Rbbp6 E3 ubiquitin-protein ligase RBBP6 in Mus musculus

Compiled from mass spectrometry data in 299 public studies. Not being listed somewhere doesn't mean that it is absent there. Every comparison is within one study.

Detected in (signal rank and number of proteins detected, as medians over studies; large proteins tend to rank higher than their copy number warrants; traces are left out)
  Hepa 1-6 cells; #280 of 7800 (1 study)
  Th17 cells; #280 of 6000 (1 study)
  lymph node T cells; #440 of 7000 (1 study)
  MH22a cells; #460 of 6300 (1 study)
  ML-1 cells; #520 of 7000 (1 study)
  colon epithelium (Mus musculus with Citrobacter rodentium); #520 of 6300 (1 study)
  E0771 cells; #660 of 6000 (1 study)
  embryo head; #910 of 7400 (1 study)
  B16-F10 cells; #970 of 7400 (1 study)
  B cells; #910 of 6000 (3 studies, 790 to 1400)
  LLC cells; #940 of 5500 (1 study)
  colon epithelial cells; #1200 of 6800 (3 studies, 860 to 2400)
  hepatoma cells; #1300 of 8600 (1 study)
  B16 cells; #1100 of 5600 (1 study)
  Th2 cells; #1300 of 7200 (2 studies, 760 to 1800)
  pancreatic cancer cells; #1400 of 7100 (1 study)
  spermatogonia; #1400 of 5900 (2 studies, 1100 to 1700)
  blood progenitor cells; #1700 of 8300 (1 study)
  activated CD4+ T cells; #1300 of 4600 (2 studies, 930 to 1700)
  round spermatids; #1500 of 6100 (2 studies, 1000 to 2000)
  spleen B cells; #1500 of 5900 (2 studies, 1400 to 1700)
  naive CD8+ T cells; #1400 of 4700 (2 studies)
  spermatocytes; #1900 of 7000 (1 study)
  induced regulatory T cells; #1500 of 3800 (1 study)
  hepatocytes; #2100 of 7100 (2 studies, 1500 to 2600)
  activated splenocytes; #1800 of 5000 (1 study)
  CD8+ T cells; #2100 of 6600 (13 studies, middle half 1500 to 3100)
  Neuro-2a cells; #2200 of 7200 (2 studies, 2000 to 2300)
  muscle stem cells; #2100 of 6900 (1 study)
  cortical GFP-negative cells; #1600 of 3900 (2 studies)
  cortical neurons; #2000 of 6000 (5 studies, 660 to 4200)
  CGR8 cells; #2000 of 6000 (1 study)
  cytotoxic T cells; #2100 of 6600 (5 studies, 1900 to 2800)
  lung fibroblasts; #2200 of 7100 (1 study)
  NIH-3T3 cells; #2100 of 6200 (4 studies, 1700 to 4000)
  activated B cells; #2300 of 7800 (2 studies, 1800 to 2900)
  forebrain; #2300 of 7600 (1 study)
  spinal cord neural stem cells; #2000 of 5400 (1 study)
  T cells; #2100 of 6100 (3 studies, 980 to 2400)
  preMegE bone marrow progenitors; #1800 of 4200 (1 study)
  preCFU-E bone marrow progenitors; #1800 of 4400 (1 study)
  γδT17 cells; #2200 of 6100 (1 study)
  neural stem cells; #2300 of 6500 (2 studies, 1900 to 2700)
  natural killer cells; #2000 of 4600 (1 study)
  cortical neurons (Mus musculus with West Nile virus); #2000 of 4800 (1 study)
  posterior presomitic mesoderm; #2500 of 7400 (1 study)
  NSC-34 cells; #2300 of 6300 (1 study)
  MutuDC cells; #2300 of 6400 (1 study)
  anterior presomitic mesoderm; #2500 of 7500 (1 study)
  kidney medullary cells; #1900 of 4200 (1 study)
  blood basophils; #1800 of 3700 (1 study)
  small intestine; #2300 of 6000 (2 studies, 1400 to 3200)
  bone marrow inflammatory monocytes; #2400 of 6700 (1 study)
  spinal cord stem cell cultures; #2100 of 4900 (1 study)
  lineage-negative bone marrow cells; #1900 of 4000 (1 study)
  intestinal crypts; #1900 of 3800 (2 studies, 1600 to 2100)
  liver sinusoidal endothelial cells; #2500 of 6500 (1 study)
  naive CD4+ T cells; #2000 of 4200 (2 studies, 1300 to 2800)
  somites; #2700 of 7500 (1 study)
  embryo; #2400 of 5700 (1 study)
  midbrain; #2300 of 5100 (1 study)
  embryonic stem cells; #2300 of 5000 (21 studies, middle half 1900 to 2800)
  bone marrow pro/pre-B cells; #2100 of 4200 (1 study)
  Hoxb8-FL cells; #1600 of 2600 (1 study)
  marginal zone B cells; #2300 of 4900 (1 study)
  cancer-associated fibroblasts; #2400 of 5500 (1 study)
  splenic marginal zone B cells; #2300 of 4900 (1 study)
  retinal progenitor cells; #2200 of 4700 (1 study)
  CD4+ T cells; #2700 of 7100 (7 studies, 640 to 3100)
  ovary; #2700 of 6900 (2 studies, 2400 to 3000)
  head; #2500 of 5800 (1 study)
  striatum; #2800 of 7200 (4 studies, 2000 to 5000)
  primary myoblasts; #2400 of 5000 (2 studies, 1900 to 2900)
  BMA3.1A7 cells; #2500 of 5500 (1 study)
  microglia; #2800 of 7000 (5 studies, 2600 to 4000)
  testis; #2700 of 6600 (4 studies, 1200 to 4000)
  GT1-7 cells; #2200 of 4200 (1 study)
  fibroblasts; #2700 of 6400 (2 studies, 2300 to 3200)
  hippocampus; #2800 of 6500 (3 studies, 2000 to 3600)
  LM3 cells; #2700 of 5800 (1 study)
  embryonic fibroblasts; #2800 of 6400 (15 studies, middle half 2100 to 3700)
  pluripotent stem cells; #3000 of 7000 (1 study)
  pre-B cells; #2000 of 3100 (1 study)
  neural retina; #2800 of 6200 (2 studies, 2300 to 3300)
  mIMCD-3 cells; #2600 of 5100 (2 studies, 1900 to 3300)
  iKras PDAC cells; #2600 of 5100 (1 study)
  liver; #2900 of 6500 (22 studies, middle half 2000 to 4300)
  gonadal white adipocytes; #3200 of 7600 (1 study)
  Ba/F3 cells; #2700 of 5300 (2 studies, 2200 to 3200)
  inhibitory forebrain neurons; #2300 of 3800 (1 study)
  left atrium; #2800 of 5500 (1 study)
  N9 microglia; #3000 of 6300 (1 study)
  immortalized bone marrow-derived macrophages; #2800 of 5600 (2 studies)
  AML cells; #2800 of 5600 (1 study)
  cerebral cortex; #3300 of 7700 (2 studies, 3200 to 3400)
  J774A.1 cells; #2900 of 5900 (1 study)
  heart; #2500 of 4500 (2 studies, 2200 to 2900)
  thymus; #3400 of 7900 (2 studies, 3300 to 3400)
  adipose tissue; #3100 of 6500 (1 study)
  brain; #3400 of 7600 (7 studies, 2000 to 5300)
  IMG microglial cells; #3500 of 7700 (2 studies, 3200 to 3700)
  lung adenocarcinoma cells; #2900 of 5500 (1 study)
  pelvis; #3100 of 6100 (1 study)
  gastruloids; #2800 of 5000 (1 study)
  AML12 cells; #3000 of 5600 (2 studies, 1900 to 4000)
  RAW264.7 cells; #2800 of 5100 (4 studies, 1600 to 3000)
  bone marrow neutrophils; #2700 of 4200 (1 study)
  peritoneal exudate cells; #2800 of 4700 (1 study)
  MIN6 cells; #3800 of 8300 (1 study)
  bone marrow-derived macrophages; #3300 of 6300 (5 studies, 1300 to 3400)
  spinal cord macrophages; #3800 of 8400 (1 study)
  cortical astrocytes; #3400 of 6500 (1 study)
  astrocytes; #3500 of 6800 (2 studies, 3400 to 3600)
  mast cells; #3400 of 6600 (1 study)
  Hoxb8 progenitor cells; #2900 of 4800 (1 study)
  forearm bone; #3400 of 6400 (1 study)
  neuroblastoma tumor; #3900 of 8200 (2 studies, 3700 to 4100)
  podocytes; #3700 of 7400 (1 study)
  neocortex; #3100 of 5100 (1 study)
  femur; #3400 of 6200 (1 study)
  bEnd.3 cells; #3300 of 5600 (1 study)
  BV-2 cells; #3500 of 6200 (3 studies, 1400 to 4300)
  lung; #3600 of 6600 (7 studies, 3000 to 5900)
  peritoneal mast cells; #3000 of 4700 (1 study)
  T-cell blasts; #2900 of 4100 (1 study)
  cardiac outflow tract; #3600 of 6200 (1 study)
  cerebellum; #3800 of 6800 (2 studies, 2600 to 4900)
  hematopoietic progenitor cells; #3700 of 6600 (1 study)
  retina; #3600 of 6100 (5 studies, 880 to 4500)
  kidney; #3800 of 6800 (5 studies, 1400 to 5700)
  glomeruli; #4600 of 9700 (1 study)
  colon; #4600 of 9400 (2 studies, 3900 to 5200)
  C2C12 cells; #4000 of 7200 (1 study)
  blood myeloid cells; #3700 of 6000 (1 study)
  kidney tubules; #3500 of 5600 (1 study)
  large intestine; #4000 of 7300 (1 study)
  embryonic cerebral cortex; #3700 of 6200 (2 studies, 3700 to 3800)
  MEF cells; #3400 of 5100 (1 study)
  skin fibroblasts; #3500 of 5400 (1 study)
  mini-oocytes; #3800 of 6000 (1 study)
  spleen; #4300 of 7800 (8 studies, middle half 3400 to 4700)
  macrophages; #3600 of 5500 (2 studies, 3600 to 3700)
  pancreatic islets; #4600 of 8400 (3 studies, 3600 to 5500)
  diaphragm; #3900 of 6100 (1 study)
  bone marrow; #4500 of 7600 (2 studies, 4400 to 4700)
  glomerulus; #4600 of 7200 (2 studies, 4000 to 5200)
  stomach; #4500 of 7100 (1 study)
  intestinal epithelial cells; #4600 of 7300 (1 study)
  hippocampal neurons; #4900 of 8000 (1 study)
  intestine; #4800 of 7800 (2 studies, 4000 to 5600)
  ileum; #4300 of 6100 (1 study)
  peritoneal macrophages; #4500 of 6800 (1 study)
  primary neurons; #5500 of 9200 (1 study)
  thalamus; #5600 of 8800 (1 study)

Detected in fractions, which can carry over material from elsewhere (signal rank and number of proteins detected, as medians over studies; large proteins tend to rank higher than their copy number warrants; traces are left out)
  forebrain excitatory neurons, nucleus; #89 of 2100 (1 study)
  pluripotent stem cells, chromatin; #750 of 5600 (1 study)
  liver, nucleus; #600 of 2800 (1 study)
  early differentiated embryonic stem cells, chromatin; #740 of 4200 (1 study)
  liver, pericentric heterochromatin; #550 of 2100 (1 study)
  pachytene/diplotene/diakinesis spermatocytes, chromatin; #540 of 2000 (1 study)
  embryonic stem cells, chromatin; #720 of 3500 (5 studies, 180 to 950)
  embryonic stem cells, nuclear extract; #800 of 3800 (1 study)
  liver, nuclear extract; #1100 of 6500 (1 study)
  brain, pericentric heterochromatin; #730 of 2800 (1 study)
  epiblast stem cells, chromatin; #900 of 4000 (1 study)
  brain, nucleus; #870 of 3100 (1 study)
  embryonic stem cells, nucleus; #1200 of 4900 (2 studies, 750 to 1600)
  C2C12 cells, nucleus; #1300 of 5800 (1 study)
  kidney, nuclear extract; #1600 of 7200 (1 study)

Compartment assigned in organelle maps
  nucleus, non-chromatin; E14TG2a cells

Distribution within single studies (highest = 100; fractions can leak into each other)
  blastocyst 100, 8-cell embryo 74, morula 71, 4-cell embryo 57, down to late 2-cell embryo 26
  microglia 100, BV-2 cells 29, cultured microglia 11
  fractions of neural stem cells: nucleus 100, whole 43, cytosol 41

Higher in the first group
  EpCAM+ colonic epithelial cells sorted from distal colon of C57BL/6 mice | wild-type C. rodentium-attached cells (6 dpi) vs uninfected | 1.4× (n=3)
  EpCAM+ colonic epithelial cells sorted from distal colon of C57BL/6 mice | CRM12 C. rodentium-attached cells (6 dpi) vs uninfected | 1.5× (n=3)
  intestinal epithelial cells isolated from the colon of mice | wild-type Citrobacter rodentium infection vs uninfected | 1.3× (n=2)
  cultured mouse keratinocytes co-cultured with dermal fibroblasts | Foxn1 overexpression vs GFP control, both in normoxia | 1.7×
  cultured mouse keratinocytes co-cultured with dermal fibroblasts | Foxn1 overexpression vs GFP control, both in hypoxia | 1.8×
  mouse embryonic fibroblast (MEF) cells | osmotic stress (sucrose 450 mosm/L, 24 h) vs control medium, both mock transfected | 1.9× (n=5)
  mouse embryonic fibroblast (MEF) cells | osmotic stress (sucrose 450 mosm/L, 24 h) vs control medium, both Bpgm knockdown | 1.9× (n=5)
  right ventricle of mice | Pkp2 conditional knockout vs control | 1.3× (n=5)

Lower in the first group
  secreted proteins in concentrated culture supernatant of mouse 9091 pancreatic cancer cells | trametinib plus nintedanib (7 days) vs untreated | 2× (n=3)
  brain of C57BL/6J mice | 4 weeks vs 1 week of age | 1.7× (n=9)
  neutrophils differentiated from mouse Hoxb8 cells for 4 days vs mouse Hoxb8 cell-derived progenitors, before differentiation | day 4 neutrophils vs day 0 progenitors, control cells | 2× (n=3)
  mini-gut organoids grown from mouse Lgr5+ intestinal stem cells in Matrigel | differentiated enterocyte-like state (Wnt inhibition with IWP-2) vs crypt-like state (Wnt stimulation with CHIR99021) | 1.5× (n=3)
  mini-gut organoids grown in Matrigel from mouse Lgr5+ intestinal stem cells | differentiated (Wnt inhibition, IWP-2) vs crypt-like (Wnt stimulation, CHIR99021) | 1.6× (n=3)
  kidney of C57BL/6J mice | 4 weeks vs 1 week of age | 1.7× (n=10)
  acutely isolated (CD11b MACS) microglia from mice | Cln3Δex7/8 homozygous vs control, at 12 months of age | 1.6× (n=4)

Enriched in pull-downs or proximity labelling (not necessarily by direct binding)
  anti-GFP pull-downs from mouse CAD cells | IRSp53-GFP pull-down vs GFP alone, both untreated | quantified only in IRSp53 untreated (n=5)
  ChIP pull-downs of crosslinked chromatin from mouse R1E embryonic stem cells | TRF2 ChIP vs IgG ChIP | 2.6× (n=4)
  EU-RNA click-chemistry pull-downs from mouse embryonic stem cells | EU-labelled vs no-EU control, 2 h of NANOG degradation | quantified only in EU 2 h (n=3)
  EU-RNA click-chemistry pull-downs from mouse embryonic stem cells | EU-labelled vs no-EU control, 6 h of NANOG degradation | 3.6× (n=3)
  streptavidin pull-downs from mouse embryonic stem cells | mTurbo-RBM7 (10 min biotin) vs untagged cells (10 min biotin) | quantified only in RBM7 10 min (n=3)
  anti-mAID pull-downs from nuclear extracts of mouse embryonic stem cells with endogenous BRD2-mAID-V5 | BRD2 (anti-mAID) pull-down vs IgG control | quantified only in BRD2 pull-down (n=3)
  ChIP pull-downs of crosslinked chromatin from mouse liver | TRF2 ChIP vs IgG ChIP | 11× (n=4)
  pull-downs with avidin beads from mouse liver lysate | RACK2 pull-down vs beads without RACK2 | 2.6× (n=2)
  pull-downs with avidin beads from mouse liver lysate | RACK2 pull-down vs beads without RACK2, both with 10 uM KIKIC peptide | 3.3× (n=2)
  streptavidin pull-downs of biotinylated proteins from S-phase synchronized mouse NIH3T3 cells | MCM2-TurboID pull-down vs control | 10× (n=2)
  streptavidin pull-downs of biotinylated proteins from S-phase synchronized mouse NIH3T3 cells | POLE3-TurboID pull-down vs control | 11× (n=2)
  streptavidin pull-downs with biotinylated RNA oligonucleotides from lysate of mouse NSC-34 cells | Biotin-pd7SK pull-down vs scrambled Biotin-scr control | 4.4× (n=3)
  anti-EED pull-downs from mouse trophoblast stem cells | EED pull-down from wild-type vs Eed knockout cells | 2× (n=3)
  anti-KLF5 and control IgG immunoprecipitations from mouse trophoblast stem cells | KLF5 antibody pull-down vs IgG control | quantified only in TSC KLF5 (n=3)

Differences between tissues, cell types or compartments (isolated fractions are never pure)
  Mus musculus | brain capillary fraction vs whole brain lysate | quantified only in brain capillaries (n=4)
  Mus musculus | distal vs proximal colon epithelium | quantified only in proximal colon (n=4)
  fractions of E14 mouse embryonic stem cells | nuclear extract vs cytosolic fraction | 4.4× higher (n=2)
  Mus musculus | kidney vs brain | 1.5× higher (n=2)
  Mus musculus nuclear extract | kidney vs liver, ZT4 | 1.8× lower (n=3)
  heart tissue of mice | left atrium vs left ventricle | quantified only in left atrium (n=3)
  Mus musculus | liver vs brain | 1.8× higher (n=2)
  Mus musculus nuclear extract | lung vs liver, ZT7 | 3.1× lower (n=3)
  mouse neural stem cells | nucleus vs whole cell input | 2.3× higher (n=4)
  mouse neural stem cells | nucleus vs cytosol | 2.4× higher (n=4)
  Mus musculus T-cell blasts | exosomes vs parental cell lysate | 3.9× higher (n=3)

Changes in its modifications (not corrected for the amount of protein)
  S1053 phosphorylation (P97868): quiescent primary lung fibroblasts from mice, grown to confluence in culture | 32 °C vs 37 °C, both in 350 mOsm/l medium | 2× lower (n=2)
  S1501 phosphorylation (P97868): quiescent primary lung fibroblasts from mice, grown to confluence in culture | 32 °C vs 37 °C, both in 350 mOsm/l medium | 2.5× lower (n=2)
  S1535 phosphorylation (P97868): mouse Ba/F3 pro-B cells expressing JAK2 | JAK2 V617F vs wild-type JAK2, both untreated | 2.6× lower (n=4)
  S1535 phosphorylation (P97868): mouse Ba/F3 pro-B cells expressing JAK2 | EPO vs untreated, wild-type JAK2 | 2× lower (n=4)
  S1535 phosphorylation (P97868): mouse Ba/F3 pro-B cells expressing JAK2 V617F | MEK inhibitor vs DMSO | 5.4× higher (n=4)
  S1625 phosphorylation (P97868): mouse 3T3-L1 adipocytes differentiated in culture | insulin (100 nM, 10 min) vs no insulin, in control cells | 3.2× higher (n=6)
  S1625 phosphorylation (P97868): mouse 3T3-L1 adipocytes differentiated in culture | insulin (100 nM, 10 min) vs no insulin, in TNF-treated cells | 2.5× higher (n=4)
  S1625 phosphorylation (P97868): mouse 3T3-L1 adipocytes differentiated in culture | insulin (100 nM, 10 min) vs no insulin, in MPQ-treated cells | 2.7× higher (n=4)
  S1625 phosphorylation (P97868): mouse 3T3-L1 adipocytes differentiated in culture | insulin (100 nM, 10 min) vs no insulin, in antimycin A-treated cells | 3.1× higher (n=4)
  S1625 phosphorylation (P97868): mouse 3T3-L1 adipocytes differentiated in culture | chronic insulin vs untreated, both insulin-stimulated | 5.7× lower (n=4)
  S1683 phosphorylation (P97868): mouse Ba/F3 pro-B cells expressing JAK2 | ruxolitinib and EPO vs EPO alone, wild-type JAK2 | 1.7× higher (n=4)
  S1683 phosphorylation (P97868): mouse embryonic stem cells grown in SILAC medium | etoposide (0.5 µM, 4 h) vs untreated | 2.5× higher (n=2)
  S1695 phosphorylation (P97868): mouse 3T3-L1 adipocytes differentiated in culture | insulin (100 nM, 10 min) vs no insulin, in dexamethasone-treated cells | quantified only in dex insulin (n=4)
  S1695 phosphorylation (P97868): mouse 3T3-L1 adipocytes differentiated in culture | chronic insulin vs untreated, both unstimulated | 13× lower (n=4)
  S1697 phosphorylation (P97868): mouse 3T3-L1 adipocytes differentiated in culture | dexamethasone vs untreated, both insulin-stimulated | 3.1× lower (n=4)
  S1705 phosphorylation (P97868): mouse Ba/F3 pro-B cells expressing JAK2 | JAK2 V617F vs wild-type JAK2, both untreated | 2.3× lower (n=4)
  S245 phosphorylation (P97868): mouse Ba/F3 pro-B cells expressing JAK2 V617F | Ybx1 shRNA knockdown vs non-targeting shRNA | 2.7× higher (n=4)
  S245 phosphorylation (P97868): mouse embryonic stem cells (E14TG2a) differentiated towards epiblast-like cells | 30 min of epiblast-like cell induction vs untreated | 13× lower (n=4)
  S246 phosphorylation (P97868): mouse Ba/F3 pro-B cells expressing JAK2 | ruxolitinib and EPO vs EPO alone, wild-type JAK2 | 3.1× lower (n=4)
  S246 and/or S247 and/or S248 phosphorylation (P97868): mouse Ba/F3 pro-B cells expressing JAK2 V617F | Ybx1 shRNA knockdown vs non-targeting shRNA | 4.4× higher (n=4)
  S247 phosphorylation (P97868): mouse Ba/F3 pro-B cells expressing JAK2 | ruxolitinib and EPO vs EPO alone, wild-type JAK2 | 4.3× lower (n=4)
  S248 phosphorylation (P97868): mouse Ba/F3 pro-B cells expressing JAK2 | ruxolitinib and EPO vs EPO alone, wild-type JAK2 | 4.3× lower (n=4)
  S517 phosphorylation (P97868): mouse embryonic stem cells grown in SILAC medium | etoposide (0.5 µM, 4 h) vs untreated | 1.7× lower (n=2)
  S517 phosphorylation (P97868): mouse NIH3T3 cell clones stably expressing human Erk1 | day 3 vs day 1 after plating, Erk1 R84H | 2.5× lower (n=3)
  S727 phosphorylation (P97868): mouse Ba/F3 pro-B cells expressing JAK2 | ruxolitinib and EPO vs EPO alone, wild-type JAK2 | 2× lower (n=4)
  S729 and/or S731 phosphorylation (P97868): mouse Ba/F3 pro-B cells expressing JAK2 | JAK2 V617F vs wild-type JAK2, both untreated | 1.5× higher (n=4)
  S729 and/or S731 phosphorylation (P97868): mouse Ba/F3 pro-B cells expressing JAK2 | EPO vs untreated, wild-type JAK2 | 1.9× higher (n=4)
  S729 and/or S731 phosphorylation (P97868): mouse Ba/F3 pro-B cells expressing JAK2 | ruxolitinib and EPO vs EPO alone, wild-type JAK2 | 1.8× lower (n=4)
  S749 and/or S751 phosphorylation (P97868): mouse Ba/F3 pro-B cells expressing JAK2 | JAK2 V617F vs wild-type JAK2, both untreated | 7.8× lower (n=4)
  S749 and/or S751 phosphorylation (P97868): mouse Ba/F3 pro-B cells expressing JAK2 | EPO vs untreated, wild-type JAK2 | 4.6× lower (n=4)
  S769 and/or S771 and/or S773 phosphorylation (P97868): mouse 3T3-L1 adipocytes differentiated in culture | dexamethasone vs untreated, both insulin-stimulated | 1.6× higher (n=4)
  S769 and/or S771 and/or S773 phosphorylation (P97868): mouse 3T3-L1 adipocytes differentiated in culture | antimycin A vs untreated, both insulin-stimulated | 1.5× higher (n=4)
  S773 phosphorylation (P97868): mouse NIH3T3 cell clones stably expressing human Erk1 | BVD-523 vs no inhibitor, Erk1 R84S, day 3 | 1.6× higher (n=3)
  S855 phosphorylation (P97868): mouse Ba/F3 pro-B cells expressing JAK2 | JAK2 V617F vs wild-type JAK2, both untreated | quantified only in WT untreated (n=4)
  S862 phosphorylation (P97868): mouse Ba/F3 pro-B cells expressing JAK2 | JAK2 V617F vs wild-type JAK2, both untreated | 2.3× lower (n=4)
  S874 phosphorylation (P97868): mouse 3T3-L1 adipocytes differentiated in culture | dexamethasone vs untreated, both insulin-stimulated | 1.6× higher (n=4)
  T1205 phosphorylation (P97868): ULK1/ULK2 double knockout mouse embryonic fibroblasts | HBSS starvation (1 h) vs fed DMEM, in ULK1-re-expressing cells | 1.6× lower (n=5)